BCA2 Branched-chain amino acid aminotransferase___(1 of 1) PTHR11825:SF46 - BRANCHED-CHAIN-AMINO-ACID AMINOTRANSFERASE 3, CHLOROPLASTIC, Chlamydomonas reinhardtii [CHLRE_05g245900v5]

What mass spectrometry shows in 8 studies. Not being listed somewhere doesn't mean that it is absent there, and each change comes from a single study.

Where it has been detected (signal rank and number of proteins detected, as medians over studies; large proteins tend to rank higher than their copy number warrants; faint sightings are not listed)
- cultured cells	no. 470 of 2400 (6 studies, 430 to 500)

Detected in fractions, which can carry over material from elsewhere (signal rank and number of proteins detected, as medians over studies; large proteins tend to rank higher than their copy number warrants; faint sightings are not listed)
- cultured cells, culture medium	no. 120 of 690 (1 study)

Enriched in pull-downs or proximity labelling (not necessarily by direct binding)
- HA-tagged uL5 pull-down (chloramphenicol) vs untagged control pull-down, in anti-HA pull-downs from Chlamydomonas reinhardtii cells: 13-fold (n=3)
- HA-tagged uS3 pull-down (chloramphenicol) vs wild-type untagged control pull-down, in anti-HA pull-downs from Chlamydomonas reinhardtii cells: quantified only in uS3 chloramphenicol (n=3)